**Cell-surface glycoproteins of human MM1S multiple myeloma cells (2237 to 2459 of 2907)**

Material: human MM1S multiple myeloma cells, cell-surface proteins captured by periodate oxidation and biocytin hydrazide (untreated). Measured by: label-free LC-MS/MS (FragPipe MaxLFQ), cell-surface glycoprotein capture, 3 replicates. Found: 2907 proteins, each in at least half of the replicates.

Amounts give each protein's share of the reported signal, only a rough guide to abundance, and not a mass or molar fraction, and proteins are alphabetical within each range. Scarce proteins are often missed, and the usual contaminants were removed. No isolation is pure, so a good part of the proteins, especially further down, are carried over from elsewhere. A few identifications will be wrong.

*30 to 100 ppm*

| gene | name | annotated in |
| --- | --- | --- |
| ACADM | Medium-chain specific acyl-CoA dehydrogenase, mitochondrial | mitochondrion |
| ADCY3 | Adenylate cyclase type 3 | cell membrane and cytoplasm |
| ADNP | Activity-dependent neuroprotector homeobox protein | nucleus and chromosome |
| ADSL | Adenylosuccinate lyase |  |
| AFG2A | ATPase family gene 2 protein homolog A | cytoplasm and mitochondrion |
| AK4 | Adenylate kinase 4, mitochondrial | mitochondrion |
| AKAP8L | A-kinase anchor protein 8-like | nucleus and pml body |
| AKR1A1 | Aldo-keto reductase family 1 member A1 | cytoplasm and cytosol |
| ALDH16A1 | Aldehyde dehydrogenase family 16 member A1 |  |
| ANKH | Mineralization regulator ANKH | cell membrane |
| AP2S1 | AP-2 complex subunit sigma | cell membrane and membrane |
| ARFGAP1 | ADP-ribosylation factor GTPase-activating protein 1 | cytoplasm and Golgi |
| ARFGAP3 | ADP-ribosylation factor GTPase-activating protein 3 | cytoplasm and Golgi |
| ARHGAP25 | Rho GTPase-activating protein 25 |  |
| ARID2 | AT-rich interactive domain-containing protein 2 | nucleus |
| ATG7 | Ubiquitin-like modifier-activating enzyme ATG7 | cytoplasm and preautophagosomal structure |
| ATL2 | Atlastin-2 | endoplasmic reticulum |
| ATP2B1 | Plasma membrane calcium-transporting ATPase 1 | cell membrane and basolateral cell membrane |
| ATP2C1 | Calcium-transporting ATPase type 2C member 1 | Golgi |
| ATP6V1B2 | V-type proton ATPase subunit B, brain isoform | apical cell membrane and melanosome |
| C17orf75 | Protein Njmu-R1 | Golgi and cytoplasmic vesicle |
| CASP1 | Caspase-1 | cytoplasm and cell membrane |
| CBFB | Core-binding factor subunit beta | nucleus |
| CBX5 | Chromobox protein homolog 5 | nucleus and chromosome |
| CDC27 | Cell division cycle protein 27 homolog | nucleus and cytoplasm |
| CDK9 | Cyclin-dependent kinase 9 | nucleus and cytoplasm |
| CDS2 | Phosphatidate cytidylyltransferase 2 | endoplasmic reticulum |
| CHSY1 | Chondroitin sulfate synthase 1 | Golgi and secreted |
| CNPY3 | Protein canopy homolog 3 | endoplasmic reticulum |
| COG1 | Conserved oligomeric Golgi complex subunit 1 | Golgi |
| COMMD4 | COMM domain-containing protein 4 | cytoplasm and nucleus |
| CSTF3 | Cleavage stimulation factor subunit 3 | nucleus |
| CYTH1 | Cytohesin-1 | cell membrane and cytoplasm |
| DEK | Protein DEK | nucleus |
| DERA | Deoxyribose-phosphate aldolase | cytoplasm and cytoplasmic granule |
| DNAJB1 | DnaJ homolog subfamily B member 1 | cytoplasm and nucleus |
| DNASE2 | Deoxyribonuclease-2-alpha | lysosome |
| DOCK4 | Dedicator of cytokinesis protein 4 | cell membrane and cell projection |
| EARS2 | Nondiscriminating glutamyl-tRNA synthetase EARS2, mitochondrial | mitochondrion |
| EBNA1BP2 | Probable rRNA-processing protein EBP2 | nucleus and nucleolus |
| EIF1 | Eukaryotic translation initiation factor 1 | cytoplasm |
| EIF2D | Eukaryotic translation initiation factor 2D | cytoplasm |
| EIF6 | Eukaryotic translation initiation factor 6 | cytoplasm and nucleus |
| ELOB | Elongin-B | nucleus |
| ERLIN1 | Erlin-1 | endoplasmic reticulum |
| EXOC2 | Exocyst complex component 2 | midbody and midbody ring |
| EXOC3 | Exocyst complex component 3 | cytoplasm and perinuclear region |
| FAHD1 | Oxaloacetate tautomerase FAHD1, mitochondrial | mitochondrion and cytoplasm |
| FAM20B | Glycosaminoglycan xylosylkinase | Golgi |
| FAM210A | Protein FAM210A | membrane and mitochondrion |
| FBXO7 | F-box only protein 7 | cytoplasm and nucleus |
| FHIP2A | FHF complex subunit HOOK interacting protein 2A |  |
| GAK | Cyclin-G-associated kinase | cytoplasm and perinuclear region |
| GATAD2B | Transcriptional repressor p66-beta | nucleus and chromosome |
| GIT1 | ARF GTPase-activating protein GIT1 | cytoplasm and synapse |
| GLMN | Glomulin |  |
| GNPAT | Dihydroxyacetone phosphate acyltransferase | peroxisome |
| GOPC | Golgi-associated PDZ and coiled-coil motif-containing protein | cytoplasm and Golgi |
| GPAT4 | Glycerol-3-phosphate acyltransferase 4 | endoplasmic reticulum |
| GPR107 | Protein GPR107 | cell membrane and Golgi |
| GSDMD | Gasdermin-D | cytoplasm and cytosol |
| GSTO1 | Glutathione S-transferase omega-1 | cytoplasm and cytosol |
| GTF3C4 | General transcription factor 3C polypeptide 4 | nucleus |
| GXYLT1 | Glucoside xylosyltransferase 1 | membrane |
| HARS1 | Histidine--tRNA ligase, cytoplasmic | cytoplasm |
| HAVCR2 | Hepatitis A virus cellular receptor 2 | cell membrane and cell junction |
| HECTD3 | E3 ubiquitin-protein ligase HECTD3 | cytoplasm and perinuclear region |
| HSH2D | Hematopoietic SH2 domain-containing protein | cytoplasm and nucleus |
| HTT | Huntingtin | cytoplasm and nucleus |
| IFNGR1 | Interferon gamma receptor 1 | cell membrane |
| IKZF1 | DNA-binding protein Ikaros | nucleus and cytoplasm |
| IL17RA | Interleukin-17 receptor A | cell membrane and secreted |
| INPPL1 | Phosphatidylinositol 3,4,5-trisphosphate 5-phosphatase 2 | cytoplasm and cytosol |
| INTS3 | Integrator complex subunit 3 | nucleus and cytoplasm |
| IPO13 | Importin-13 | cytoplasm and nucleus |
| IPO8 | Importin-8 | cytoplasm and nucleus |
| ITFG1 | T-cell immunomodulatory protein | secreted and membrane |
| ITGA3 | Integrin alpha-3 | cell membrane and cell projection |
| ITPR2 | Inositol 1,4,5-trisphosphate-gated calcium channel ITPR2 | endoplasmic reticulum and cytoplasmic vesicle |
| ITSN2 | Intersectin-2 | cytoplasm |
| JMJD6 | Bifunctional arginine demethylase and lysyl-hydroxylase JMJD6 | nucleus and nucleoplasm |
| KDM1A | Lysine-specific histone demethylase 1A | nucleus and chromosome |
| KIF21B | Kinesin-like protein KIF21B | cytoplasm and cytoskeleton |
| KIF22 | Kinesin-like protein KIF22 | nucleus and cytoplasm |
| KIF2A | Kinesin-like protein KIF2A | cytoplasm and cytoskeleton |
| KIFC1 | Kinesin-like protein KIFC1 | nucleus and cytoplasm |
| KNTC1 | Kinetochore-associated protein 1 | cytoplasm and nucleus |
| KRR1 | KRR1 small subunit processome component homolog | nucleus and nucleolus |
| LIMD1 | LIM domain-containing protein 1 | cytoplasm and nucleus |
| LPCAT4 | Lysophospholipid acyltransferase LPCAT4 | endoplasmic reticulum |
| LRRFIP1 | Leucine-rich repeat flightless-interacting protein 1 | nucleus and cytoplasm |
| LSM12 | Protein LSM12 | cytoplasm |
| LYPLAL1 | Lysophospholipase-like protein 1 | cytoplasm and cytosol |
| MACC1 | Metastasis-associated in colon cancer protein 1 | cytoplasm and nucleus |
| MACO1 | Macoilin | nucleus and cell projection |
| MALT1 | Mucosa-associated lymphoid tissue lymphoma translocation protein 1 | cytoplasm and perinuclear region |
| MAT2B | Methionine adenosyltransferase 2 subunit beta |  |
| MCU | Calcium uniporter protein, mitochondrial | mitochondrion |
| MED23 | Mediator of RNA polymerase II transcription subunit 23 | nucleus |
| MEPCE | 7SK snRNA methylphosphate capping enzyme | nucleus |
| METTL16 | RNA N(6)-adenosine-methyltransferase METTL16 | nucleus and cytoplasm |
| MGRN1 | E3 ubiquitin-protein ligase MGRN1 | early endosome and cytoplasm |
| MINPP1 | Multiple inositol polyphosphate phosphatase 1 | endoplasmic reticulum and secreted |
| MRPL28 | Large ribosomal subunit protein bL28m | mitochondrion |
| MTOR | Serine/threonine-protein kinase mTOR | lysosome and endoplasmic reticulum |
| MYEF2 | Myelin expression factor 2 | nucleus |
| MYORG | Myogenesis-regulating glycosidase | nucleus and endoplasmic reticulum |
| NAE1 | NEDD8-activating enzyme E1 regulatory subunit | cell membrane |
| NAGK | N-acetyl-D-glucosamine kinase |  |
| NBAS | NBAS subunit of NRZ tethering complex | cytoplasm and endoplasmic reticulum |
| NCAM2 | Neural cell adhesion molecule 2 | cell membrane |
| NCDN | Neurochondrin | cytoplasm and cytosol |
| NDUFAF7 | Protein arginine methyltransferase NDUFAF7, mitochondrial | mitochondrion |
| NEK9 | Serine/threonine-protein kinase Nek9 | cytoplasm and nucleus |
| NFKB2 | Nuclear factor NF-kappa-B p100 subunit | nucleus and cytoplasm |
| NIPSNAP1 | Protein NipSnap homolog 1 | mitochondrion |
| NOB1 | RNA-binding protein NOB1 | nucleus |
| NOL11 | Nucleolar protein 11 | nucleus and nucleolus |
| NOP14 | Nucleolar protein 14 | nucleus and nucleolus |
| NR3C1 | Glucocorticoid receptor | cytoplasm and nucleus |
| NUP62 | Nuclear pore glycoprotein p62 | nucleus and nuclear pore complex |
| NXF1 | Nuclear RNA export factor 1 | nucleus and nucleoplasm |
| ODR4 | Protein odr-4 homolog | membrane |
| OPTN | Optineurin | cytoplasm and perinuclear region |
| OSBPL1A | Oxysterol-binding protein-related protein 1 | late endosome |
| OSBPL3 | Oxysterol-binding protein-related protein 3 | endoplasmic reticulum and cytoplasm |
| OSGEP | tRNA N6-adenosine threonylcarbamoyltransferase | cytoplasm and nucleus |
| PACS1 | Phosphofurin acidic cluster sorting protein 1 | Golgi |
| PDXK | Pyridoxal kinase | cytoplasm and cytosol |
| PIGG | GPI ethanolamine phosphate transferase 2, catalytic subunit | endoplasmic reticulum |
| PIK3C3 | Phosphatidylinositol 3-kinase catalytic subunit type 3 | midbody and late endosome |
| PLOD1 | Procollagen-lysine,2-oxoglutarate 5-dioxygenase 1 | rough endoplasmic reticulum membrane |
| PNPT1 | Polyribonucleotide nucleotidyltransferase 1, mitochondrial | cytoplasm and mitochondrion |
| POGLUT1 | Protein O-glucosyltransferase 1 | endoplasmic reticulum |
| POLA1 | DNA polymerase alpha catalytic subunit | nucleus and cytoplasm |
| POLR1A | DNA-directed RNA polymerase I subunit RPA1 | nucleus and nucleolus |
| POLR1B | DNA-directed RNA polymerase I subunit RPA2 | nucleus and nucleolus |
| POR | NADPH--cytochrome P450 reductase | endoplasmic reticulum |
| PPAT | Amidophosphoribosyltransferase |  |
| PPIP5K2 | Inositol hexakisphosphate and diphosphoinositol-pentakisphosphate kinase 2 | cytoplasm and cytosol |
| PPP6R3 | Serine/threonine-protein phosphatase 6 regulatory subunit 3 | cytoplasm and nucleus |
| PRKCD | Protein kinase C delta type | cytoplasm and perinuclear region |
| PRMT5 | Protein arginine N-methyltransferase 5 | cytoplasm and nucleus |
| PRORP | Mitochondrial ribonuclease P catalytic subunit | mitochondrion |
| PRPF4 | U4/U6 small nuclear ribonucleoprotein Prp4 | nucleus |
| PRPSAP2 | Phosphoribosyl pyrophosphate synthase-associated protein 2 |  |
| PSD4 | PH and SEC7 domain-containing protein 4 | cell membrane and cell projection |
| Q6ZSR9 | Uncharacterized protein FLJ45252 |  |
| QRICH1 | Transcriptional regulator QRICH1 | nucleus and cytoplasm |
| RABGAP1 | Rab GTPase-activating protein 1 | cytoplasm and cytosol |
| RAVER1 | Ribonucleoprotein PTB-binding 1 | nucleus and cytoplasm |
| RCL1 | RNA 3'-terminal phosphate cyclase-like protein | nucleus and nucleolus |
| RDH14 | Retinol dehydrogenase 14 |  |
| RELA | Transcription factor p65 | nucleus and cytoplasm |
| REXO2 | Oligoribonuclease, mitochondrial | mitochondrion and cytoplasm |
| RFC3 | Replication factor C subunit 3 | nucleus |
| RIF1 | Telomere-associated protein RIF1 | nucleus and chromosome |
| RIPK1 | Receptor-interacting serine/threonine-protein kinase 1 | cytoplasm and cell membrane |
| RPRD1B | Regulation of nuclear pre-mRNA domain-containing protein 1B | nucleus |
| RPRD2 | Regulation of nuclear pre-mRNA domain-containing protein 2 |  |
| RTN3 | Reticulon-3 | endoplasmic reticulum and Golgi |
| RUNX2 | Runt-related transcription factor 2 | nucleus and cytoplasm |
| SARS1 | Serine--tRNA ligase, cytoplasmic | cytoplasm and nucleus |
| SDAD1 | Protein SDA1 homolog | nucleus and nucleolus |
| SEC24B | Protein transport protein Sec24B | cytoplasmic vesicle and copii-coated vesicle membrane |
| SEC62 | Translocation protein SEC62 | endoplasmic reticulum |
| SLC25A17 | Peroxisomal membrane protein PMP34 | cytoplasm and peroxisome |
| SNAP23 | Synaptosomal-associated protein 23 | cell membrane and synapse |
| SNX17 | Sorting nexin-17 | cytoplasm and early endosome |
| SPTLC1 | Serine palmitoyltransferase 1 | endoplasmic reticulum |
| SRPK2 | SRSF protein kinase 2 | cytoplasm and nucleus |
| STAG1 | Cohesin subunit SA-1 | nucleus and chromosome |
| STAT6 | Signal transducer and activator of transcription 6 | cytoplasm and nucleus |
| STK24 | Serine/threonine-protein kinase 24 | cytoplasm and nucleus |
| STOM | Stomatin | cell membrane and cytoplasm |
| SUCLA2 | Succinate--CoA ligase [ADP-forming] subunit beta, mitochondrial | mitochondrion |
| SUZ12 | Polycomb protein SUZ12 | nucleus |
| TAPT1 | Transmembrane anterior posterior transformation protein 1 homolog | cytoplasm and cytoskeleton |
| TBC1D1 | TBC1 domain family member 1 | nucleus |
| TBC1D15 | TBC1 domain family member 15 | cytoplasm |
| TBC1D17 | TBC1 domain family member 17 | cytoplasmic vesicle and autophagosome |
| TBC1D5 | TBC1 domain family member 5 | endosome membrane and cytoplasmic vesicle |
| TBK1 | Serine/threonine-protein kinase TBK1 | cytoplasm |
| TBL3 | Transducin beta-like protein 3 | nucleus and nucleolus |
| TESC | Calcineurin B homologous protein 3 | nucleus and cytoplasm |
| TFIP11 | Tuftelin-interacting protein 11 | cytoplasm and nucleus |
| THNSL1 | Threonine synthase-like 1 |  |
| TIGAR | Fructose-2,6-bisphosphatase TIGAR | cytoplasm and nucleus |
| TM9SF1 | Transmembrane 9 superfamily member 1 | lysosome and cytoplasmic vesicle |
| TMED5 | Transmembrane emp24 domain-containing protein 5 | endoplasmic reticulum and Golgi |
| TMEM11 | Transmembrane protein 11, mitochondrial | mitochondrion |
| TMEM168 | Transmembrane protein 168 | nucleus |
| TMEM68 | DGAT1/2-independent enzyme synthesizing storage lipids | endoplasmic reticulum |
| TNPO2 | Transportin-2 | cytoplasm and nucleus |
| TOLLIP | Toll-interacting protein | cytoplasm and endosome |
| TOR1AIP2 | Torsin-1A-interacting protein 2 | endoplasmic reticulum and nucleus |
| TTC7A | Tetratricopeptide repeat protein 7A | cytoplasm and cell membrane |
| TUBGCP4 | Gamma-tubulin complex component 4 | cytoplasm and cytoskeleton |
| TUT7 | Terminal uridylyltransferase 7 | cytoplasm |
| UBA3 | NEDD8-activating enzyme E1 catalytic subunit |  |
| UBE2L6 | Ubiquitin/ISG15-conjugating enzyme E2 L6 |  |
| UBE2Q1 | Ubiquitin-conjugating enzyme E2 Q1 | nucleus and cell projection |
| UBR5 | E3 ubiquitin-protein ligase UBR5 | nucleus and cytoplasm |
| UBXN6 | UBX domain-containing protein 6 | cytoplasm and cytosol |
| URB2 | Unhealthy ribosome biogenesis protein 2 homolog | nucleus and nucleolus |
| UTP25 | U3 small nucleolar RNA-associated protein 25 homolog | nucleus and nucleolus |
| UTP6 | U3 small nucleolar RNA-associated protein 6 homolog | nucleus and nucleolus |
| VPS35L | VPS35 endosomal protein-sorting factor-like | membrane and endosome |
| VPS39 | Vam6/Vps39-like protein | cytoplasm and lysosome |
| VPS41 | Vacuolar protein sorting-associated protein 41 homolog | endosome membrane and late endosome membrane |
| VPS45 | Vacuolar protein sorting-associated protein 45 | Golgi and endosome membrane |
| VPS50 | Syndetin | recycling endosome and membrane |
| VPS52 | Vacuolar protein sorting-associated protein 52 homolog | Golgi and endosome membrane |
| WAPL | Wings apart-like protein homolog | nucleus and chromosome |
| WASF2 | Actin-binding protein WASF2 | cytoplasm and cytoskeleton |
| WDR3 | WD repeat-containing protein 3 | nucleus and nucleolus |
| WDR43 | WD repeat-containing protein 43 | nucleus and nucleolus |
| XPO4 | Exportin-4 | cytoplasm and nucleus |
| YTHDC2 | 3'-5' RNA helicase YTHDC2 | cytoplasm and perinuclear region |
| ZDHHC13 | Palmitoyltransferase ZDHHC13 | Golgi and cytoplasmic vesicle membrane |
| ZFR | Zinc finger RNA-binding protein | nucleus and cytoplasm |
| ZNF326 | DBIRD complex subunit ZNF326 | nucleus |
| ZZEF1 | Zinc finger ZZ-type and EF-hand domain-containing protein 1 |  |